Title: Mus musculus Gm4779 Predicted gene 4779

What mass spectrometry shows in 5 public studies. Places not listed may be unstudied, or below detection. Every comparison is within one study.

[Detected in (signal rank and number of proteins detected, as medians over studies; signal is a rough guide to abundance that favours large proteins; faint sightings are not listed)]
  spermatogonia [no. 630 of 4600 (1 study)]
  testis [no. 2800 of 8900 (2 studies, 2600 to 3000)]
  CGR8 cells [no. 3300 of 6000 (1 study)]

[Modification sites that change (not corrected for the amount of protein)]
  S192 phosphorylation (A0A1B0GR91): mouse embryonic stem cells grown in SILAC medium; etoposide (0.5 µM, 4 h) vs untreated: 1.5× lower (n=2)